**SYNE3, KASH domain-containing protein, Gallus gallus [A0A3Q2UAT5]**

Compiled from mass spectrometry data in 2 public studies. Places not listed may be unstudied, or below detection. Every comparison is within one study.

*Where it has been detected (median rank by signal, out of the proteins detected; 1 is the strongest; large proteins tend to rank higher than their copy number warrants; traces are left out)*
chondrogenic micromass culture  no. 2900 of 5900 (1 study)
bursa of Fabricius (Gallus gallus with Reticuloendotheliosis virus)  no. 3200 of 5600 (1 study)

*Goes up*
chondrogenic micromass cultures from chicken embryonic limb bud chondroprogenitor cells | day 15 vs day 1 of chondrogenic culture | 2.6× (n=3)
chondrogenic micromass cultures from chicken embryonic limb bud chondroprogenitor cells | day 6 vs day 1 of chondrogenic culture | 1.8× (n=3)